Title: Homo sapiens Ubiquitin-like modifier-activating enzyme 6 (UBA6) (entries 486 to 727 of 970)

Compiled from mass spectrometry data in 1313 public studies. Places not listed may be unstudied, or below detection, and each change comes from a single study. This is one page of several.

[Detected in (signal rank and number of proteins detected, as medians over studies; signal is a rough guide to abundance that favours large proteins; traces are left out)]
hematopoietic stem cells | no. 1200 of 3500 (1 study)
liver metastasis | no. 1600 of 7000 (1 study)
trophectoderm-like cells | no. 1800 of 8600 (1 study)
CHP-212 cells | no. 860 of 1900 (1 study)
air-liquid interface bronchial epithelial cultures (Homo sapiens with Rhinovirus C) | no. 860 of 1900 (1 study)
22Rv1 cells | no. 1400 of 5100 (8 studies, middle half 1300 to 1700)
HepG2 cells | no. 1500 of 6000 (20 studies, middle half 920 to 2200)
skin fibroblasts | no. 1300 of 4100 (9 studies, middle half 810 to 1500)
olfactory neuroepithelial cells | no. 1100 of 2900 (1 study)
MAST109 cells | no. 1900 of 8700 (1 study)
HEK293 cells | no. 1600 of 6000 (46 studies, middle half 1100 to 1900)
IGROV1 cells | no. 1500 of 5200 (1 study)
OPM-2 cells | no. 1800 of 8100 (1 study)
tear fluid | no. 1100 of 3000 (5 studies, 140 to 1300)
bone marrow | no. 1300 of 3800 (2 studies, 1100 to 1400)
C-28/I2 cells | no. 1300 of 3800 (1 study)
KM12SM cells | no. 1700 of 6700 (1 study)
NLF cells | no. 1200 of 3600 (1 study)
articular chondrocytes | no. 1700 of 7200 (1 study)
dentate gyrus | no. 1400 of 4900 (1 study)
NT2-D1 cells | no. 1400 of 4800 (1 study)
HMy2.C1R cells | no. 1800 of 7700 (1 study)
MV4-11 cells | no. 1700 of 6700 (5 studies, 880 to 2800)
VL-17A cells | no. 1600 of 6100 (1 study)
iPS cells | no. 1300 of 3800 (4 studies, 820 to 1700)
LN-229 cells | no. 1100 of 2900 (1 study)
patient-derived glioblastoma cells | no. 1300 of 4100 (1 study)
mature monocyte-derived dendritic cells (Homo sapiens with human herpesvirus 2) | no. 1300 of 3800 (1 study)
CD4+ CAR-T cells | no. 1500 of 5100 (1 study)
pelvis bone marrow | no. 1500 of 5500 (1 study)
EBC-1 cells | no. 1700 of 7100 (1 study)
sensorimotor cortex | no. 1200 of 3200 (1 study)
vertebra | no. 1600 of 5700 (1 study)
hepatocyte-like cells | no. 1200 of 3300 (1 study)
monocyte-derived mature dendritic cells (Homo sapiens with Human alphaherpesvirus 2) | no. 1300 of 3900 (1 study)
OVSAHO cells | no. 1500 of 5000 (1 study)
cortical plate | no. 1000 of 2600 (1 study)
reticulocytes | no. 700 of 1200 (1 study)
CD34+ bone marrow cells | no. 1300 of 4100 (1 study)
iPSC-derived endothelial cells | no. 1700 of 6700 (1 study)
HGEK-16 gingival keratinocytes (Homo sapiens with Aggregatibacter aphrophilus) | no. 1200 of 3300 (1 study)
C1R cells | no. 980 of 2200 (1 study)
monocyte-derived macrophages | no. 1300 of 3900 (10 studies, middle half 990 to 1800)
colon | no. 1400 of 4400 (7 studies, 500 to 2200)
monocyte-derived mature dendritic cells (Homo sapiens with Human alphaherpesvirus 1) | no. 1300 of 3900 (1 study)
pelvis | no. 1500 of 5400 (1 study)
ES-2 cells | no. 1400 of 4800 (1 study)
Expi293F cells | no. 1200 of 3400 (1 study)
middle temporal gyrus | no. 1200 of 3200 (1 study)
pancreas | no. 1400 of 4500 (5 studies, 1000 to 2900)
neural stem cell spheroids | no. 1100 of 2600 (1 study)
anterior lens capsule | no. 1600 of 5500 (1 study)
BE(2)-C cells | no. 1500 of 5400 (2 studies, 740 to 2400)
breast tumor | no. 1300 of 4100 (7 studies, 860 to 2400)
head and neck squamous cell carcinoma tumor | no. 2000 of 9200 (1 study)
QH cells | no. 1200 of 3500 (1 study)
PL45 cells | no. 1000 of 2500 (1 study)
HGEK-16 gingival keratinocytes (Homo sapiens with Aggregatibacter actinomycetemcomitans) | no. 1200 of 3300 (1 study)
HSMM-C3 cells | no. 1400 of 4100 (1 study)
CD8+ CAR-T cells | no. 1700 of 6400 (1 study)
colon mucosa | no. 1300 of 3700 (4 studies, 1100 to 1300)
Burkitt lymphoma tumor | no. 1500 of 4900 (1 study)
NBL-S cells | no. 1300 of 3900 (1 study)
dorsolateral prefrontal cortex | no. 1100 of 2800 (1 study)
temporal cortex | no. 1500 of 4800 (2 studies, 1200 to 1700)
pancreatic cancer cells | no. 1700 of 6300 (3 studies, 790 to 2400)
paraganglioma | no. 1300 of 3500 (1 study)
Huh-7 Lunet cells | no. 1100 of 2700 (1 study)
cardiac fibroblasts | no. 1200 of 3200 (2 studies, 980 to 1400)
liver sinusoidal endothelial cells | no. 1800 of 6800 (1 study)
Patu-T cells | no. 1100 of 2800 (1 study)
coronary artery endothelial cells | no. 1300 of 3900 (4 studies, 1100 to 1500)
astrocytes (Homo sapiens with Human immunodeficiency virus 1 with Severe acute respiratory syndrome coronavirus 2) | no. 1600 of 5600 (1 study)
differentiated neurons | no. 1200 of 3200 (1 study)
skull bone marrow | no. 1400 of 4300 (1 study)
mature monocyte-derived dendritic cells (Homo sapiens with human herpesvirus 1) | no. 1300 of 3800 (1 study)
T47D cells | no. 1400 of 4300 (8 studies, middle half 640 to 1700)
monocytes | no. 1200 of 2900 (4 studies, 900 to 1500)
dermal fibroblasts | no. 1600 of 5300 (10 studies, middle half 940 to 1600)
skeletal muscle myotubes | no. 1300 of 3400 (2 studies, 540 to 2000)
umbilical vein endothelial cells | no. 1600 of 5600 (4 studies, 820 to 2300)
oral squamous cell carcinoma | no. 1500 of 4600 (1 study)
MelJuSo cells | no. 1500 of 5000 (2 studies, 1100 to 1900)
KYSE-270 cells | no. 2000 of 8300 (1 study)
adipocytes | no. 1300 of 3700 (2 studies, 800 to 1900)
pancreatic tumor epithelium | no. 1200 of 3200 (1 study)
nasal secretions | no. 820 of 1400 (1 study)
H4 cells | no. 1600 of 5100 (1 study)
uterine fluid | no. 1100 of 2400 (1 study)
HGEK-16 gingival keratinocytes (Homo sapiens with Aggregatibacter aphrophilus with Aggregatibacter actinomycetemcomitans) | no. 1300 of 3300 (1 study)
prostate cancer cells | no. 2000 of 8400 (2 studies, 1500 to 2500)
neural progenitor cells | no. 1800 of 6500 (4 studies, 890 to 2000)
pluripotent stem cells | no. 1700 of 5600 (1 study)
hESC-derived organoids | no. 1900 of 7200 (1 study)
TIG-3 cells | no. 1800 of 6700 (1 study)
H1975 cells | no. 1200 of 3000 (1 study)
colorectal tumor | no. 1400 of 4000 (5 studies, 890 to 2600)
SK-N-SH cells | no. 1300 of 3300 (1 study)
ovarian carcinoma | no. 1500 of 4400 (1 study)
Flp-In 293 cells | no. 2000 of 7700 (1 study)
bone marrow reticulocytes | no. 940 of 1700 (1 study)
iris | no. 1200 of 2800 (1 study)
iPSC-derived midbrain dopaminergic neurons | no. 1900 of 6800 (2 studies, 1700 to 2000)
HFE cells | no. 920 of 1700 (1 study)
cerebellum | no. 1400 of 3700 (4 studies, 1100 to 2100)
UM-UC-3 cells | no. 1500 of 4100 (2 studies, 1200 to 1700)
Calu-3 cells | no. 1900 of 7400 (2 studies, 1900 to 2000)
pancreatic islets | no. 1500 of 4700 (3 studies, 1400 to 1600)
HCC1937 cells | no. 1400 of 4100 (1 study)
143B cells | no. 1500 of 4500 (1 study)
HepaRG cells | no. 970 of 1800 (1 study)
NCI-H1650 cells | no. 1300 of 3300 (1 study)
brain | no. 1500 of 4500 (4 studies, 1200 to 2200)
epithelial cells | no. 1200 of 2900 (1 study)
pancreatic ductal adenocarcinoma xenograft (Homo sapiens with Mus musculus) | no. 1200 of 2800 (1 study)
hippocampus | no. 1500 of 4100 (4 studies, 980 to 2500)
C-33 A cells | no. 850 of 1400 (1 study)
SW48 cells | no. 1300 of 3400 (1 study)
HMEC-1 cells | no. 1300 of 3300 (1 study)
SW1710 cells | no. 1200 of 2500 (1 study)
colon cancer cells | no. 1800 of 6100 (1 study)
OVCAR-3 cells | no. 2200 of 8700 (2 studies, 1400 to 2900)
LUHMES cells | no. 1600 of 4700 (2 studies, 1200 to 2000)
neuroblastoma cells | no. 1400 of 3800 (1 study)
mitral valve | no. 1300 of 3000 (1 study)
olfactory bulb | no. 1300 of 3000 (2 studies, 970 to 1600)
intermediate monocytes | no. 1500 of 4100 (1 study)
liver | no. 1600 of 4700 (19 studies, middle half 1300 to 2200)
KCNR cells | no. 2200 of 8700 (1 study)
jejunal enteroids | no. 1900 of 6700 (1 study)
blood platelets | no. 1000 of 1900 (3 studies, 850 to 1300)
myotubes | no. 1400 of 3500 (2 studies, 1100 to 1700)
hepatic stellate cells | no. 1900 of 6400 (1 study)
nasal mucosa | no. 1500 of 4000 (1 study)
peripheral blood AML blasts | no. 1800 of 5500 (1 study)
tonsil | no. 1700 of 5000 (1 study)
colon organoids | no. 1400 of 3300 (3 studies, 680 to 2500)
aortic valve | no. 1500 of 3800 (1 study)
pancreatic β-like cell spheroids | no. 1200 of 2400 (1 study)
carotid artery | no. 1100 of 2200 (1 study)
JSQ-3 cells | no. 1400 of 3300 (1 study)
RPMI-8226 cells | no. 1900 of 6200 (2 studies, 1000 to 2700)
HGEK-16 gingival keratinocytes | no. 1300 of 3100 (1 study)
sputum | no. 1100 of 2200 (2 studies, 840 to 1400)
RMG-1 cells | no. 1200 of 2500 (1 study)
epidermal keratinocytes | no. 1200 of 2600 (2 studies, 680 to 1800)
A549-ACE2 cells (Homo sapiens with Severe acute respiratory syndrome-related coronavirus) | no. 1800 of 5700 (1 study)
carotid atherosclerotic plaque | no. 1600 of 4400 (1 study)
A549 cells (Homo sapiens with Human adenovirus C serotype 5) | no. 1800 of 5600 (1 study)
T-REx-293 cells | no. 2100 of 7100 (2 studies, 1300 to 2800)
LP-1 cells | no. 2200 of 8100 (1 study)
AC16 cells | no. 2000 of 6500 (2 studies)
HEK293 Flp-In cells | no. 2300 of 8400 (1 study)
pancreatic ductal adenocarcinoma cells | no. 940 of 1400 (1 study)
A549 cells (Homo sapiens with Severe acute respiratory syndrome coronavirus 2) | no. 1600 of 4100 (4 studies, 740 to 1800)
ABC-1 cells | no. 1400 of 3300 (1 study)
exocrine pancreas | no. 1900 of 5800 (2 studies, 1700 to 2100)
H4 neuroglioma cells | no. 1500 of 3500 (1 study)
ventricular zone | no. 1300 of 2600 (1 study)
soleus muscle | no. 1700 of 4700 (2 studies, 1600 to 1800)
frontal cortex | no. 1500 of 3700 (5 studies, 890 to 2200)
epidermis of skin equivalent | no. 1500 of 3700 (1 study)
jejunal mucosa | no. 2000 of 6400 (1 study)
brainstem | no. 1600 of 4000 (1 study)
jejunal enterocytes | no. 2000 of 6200 (1 study)
triple-negative breast cancer cells | no. 1200 of 2300 (1 study)
brain organoids (Homo sapiens with Oropouche virus) | no. 1800 of 5200 (1 study)
stratum corneum | no. 1500 of 3500 (1 study)
substantia nigra | no. 1800 of 5000 (2 studies, 1600 to 2000)
SW1463 cells | no. 2400 of 8600 (1 study)
Huh7 cells (Homo sapiens with Severe acute respiratory syndrome coronavirus 2) | no. 1900 of 5900 (2 studies, 1500 to 2400)
SK-N-BE(2) cells | no. 2100 of 6600 (2 studies, 1700 to 2400)
infrarenal aorta | no. 1200 of 2300 (1 study)
RD cells (Homo sapiens with Enterovirus A71) | no. 1300 of 2600 (1 study)
Flp-In T-REx 293 cells | no. 2300 of 8300 (1 study)
MDA-MB-415 cells | no. 1600 of 4000 (1 study)
epidermis | no. 1200 of 2200 (2 studies, 840 to 1600)
ChiPS4 cells | no. 1600 of 3900 (1 study)
spleen | no. 1500 of 3200 (1 study)
MD55A3 cells | no. 2300 of 7700 (1 study)
MUTZ-3 cells | no. 1700 of 4200 (1 study)
Caki-2 cells | no. 1500 of 3300 (1 study)
cultured adipocytes | no. 2000 of 6000 (1 study)
brainstem organoids | no. 1400 of 3000 (1 study)
iPSC-derived cardiomyocyte differentiation culture | no. 1700 of 4400 (1 study)
OMM2.5 cells | no. 1500 of 3400 (1 study)
HCC827 cells | no. 1800 of 4500 (2 studies, 510 to 3000)
craniopharyngioma | no. 1600 of 3600 (1 study)
femoral artery | no. 1600 of 3600 (1 study)
imBMEP-A cells | no. 1600 of 3500 (1 study)
MKN cells | no. 1300 of 2200 (1 study)
BeWo b30 cells | no. 1700 of 4000 (1 study)
AMO-1 cells | no. 1900 of 5300 (1 study)
skin | no. 1600 of 3600 (8 studies, middle half 1300 to 1900)
NCI-H23 cells | no. 2000 of 5400 (2 studies, 1100 to 2800)
thyroid gland | no. 1700 of 4100 (2 studies, 1500 to 1900)
cytotrophoblast progenitor cells | no. 1500 of 2900 (1 study)
Huh7 xenograft tumor (Homo sapiens with Mus musculus) | no. 1800 of 4400 (1 study)
hCMEC/D3 cells | no. 2000 of 5500 (2 studies, 2000 to 2100)
ACH-3P cells | no. 1400 of 2600 (1 study)
bone marrow mesenchymal progenitor cells | no. 1600 of 3500 (1 study)
metastatic tumor | no. 1300 of 2100 (1 study)
iPSC-derived podocytes | no. 1600 of 3400 (1 study)
visceral adipose tissue | no. 1300 of 2300 (1 study)
trigeminal ganglion | no. 1300 of 2300 (1 study)
HFF cells infected with parasites (Toxoplasma gondii with Homo sapiens) | no. 1800 of 4000 (1 study)
myospheres | no. 1400 of 2500 (1 study)
colon submucosa/wall | no. 1500 of 3000 (1 study)
pancreatic tumor stroma | no. 1200 of 1900 (1 study)
meningioma | no. 1300 of 2100 (1 study)
HCT-15 cells | no. 2200 of 5900 (2 studies, 530 to 3800)
HD-MB03 cells | no. 1900 of 4300 (2 studies, 1300 to 2500)
primary hepatocytes | no. 2100 of 5400 (2 studies, 2000 to 2200)
lung adenocarcinoma cells | no. 2400 of 7100 (2 studies, 1500 to 3400)
urinary bladder | no. 2000 of 4600 (1 study)
SGBS preadipocytes | no. 1500 of 2600 (1 study)
frontal lobe | no. 1600 of 3000 (1 study)
olfactory mucosa | no. 1700 of 3300 (1 study)
adrenal medulla | no. 1400 of 2400 (1 study)
RT-112 cells | no. 1500 of 2600 (1 study)
DAOY cells | no. 2300 of 5900 (2 studies, 2200 to 2400)
kidney | no. 1800 of 3900 (5 studies, 1400 to 2400)
EA.hy926 cells | no. 2600 of 7900 (2 studies, 1900 to 3400)
cortical neurons | no. 1400 of 2200 (1 study)
OCI cells | no. 1600 of 2900 (1 study)
cardiac organoids | no. 2200 of 5200 (2 studies, 1600 to 2700)
ascending colon | no. 1400 of 2300 (1 study)
IMR-90 cells | no. 2600 of 7500 (1 study)
bronchoalveolar lavage fluid | no. 2000 of 4600 (1 study)
skeletal muscle | no. 1800 of 3700 (4 studies, 1400 to 2100)
SK-N-BE(2) cells (Homo sapiens with Human alphaherpesvirus 3) | no. 2300 of 5600 (1 study)
HCA2 fibroblasts | no. 1400 of 2000 (1 study)
PEO1 cells | no. 2500 of 6300 (1 study)
colorectal adenoma | no. 2200 of 5200 (2 studies, 2100 to 2400)
intrahepatic cholangiocarcinoma cell lines | no. 1600 of 2700 (1 study)
cardiac microtissue | no. 1800 of 3300 (1 study)
VM-Cub-1 cells | no. 1500 of 2400 (1 study)
SK-MEL-239 cells | no. 2100 of 4700 (1 study)
high-grade glioma | no. 1800 of 3500 (2 studies, 1400 to 2300)
skull | no. 2000 of 4200 (2 studies, 1900 to 2200)
adrenal gland | no. 2600 of 6900 (2 studies, 2400 to 2900)
stem cell-derived islets | no. 2200 of 4700 (1 study)